Pseudomonas aeruginosa topA – DNA topoisomerase 1

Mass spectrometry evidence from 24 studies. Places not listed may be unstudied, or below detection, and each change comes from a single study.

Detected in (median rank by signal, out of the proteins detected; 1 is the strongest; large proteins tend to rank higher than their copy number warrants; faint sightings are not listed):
  cultured cells (Pseudomonas aeruginosa with Pseudomonas phage phiKZ); no. 230 of 3000 (2 studies, 150 to 310)
  cultured cells; no. 360 of 2700 (17 studies, middle half 260 to 590)
  cultured cells (Pseudomonas aeruginosa with Pseudomonas phage WCHPA-P1); no. 530 of 3400 (1 study)
  pellicle biofilm; no. 630 of 1800 (1 study)
  intracellular in epithelial cells (Pseudomonas aeruginosa with Homo sapiens); no. 980 of 4200 (1 study)

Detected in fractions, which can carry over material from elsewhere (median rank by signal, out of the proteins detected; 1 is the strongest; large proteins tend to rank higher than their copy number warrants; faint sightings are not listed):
  cultured cells, polyphosphate granule-enriched pellet; no. 180 of 720 (1 study)
  cultured cells, cell surface; no. 210 of 930 (1 study)
  cultured cells, extracellular vesicles; no. 330 of 1500 (2 studies, 300 to 370)
  cultured cells, soluble fraction; no. 460 of 2200 (1 study)
  cultured cells, membranes; no. 1000 of 3600 (1 study)

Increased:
  Pseudomonas aeruginosa UCBPP-PA14 cells in MOPS minimal medium; nutrient-replete growth vs 48 h nitrogen starvation: 2.2× (n=4)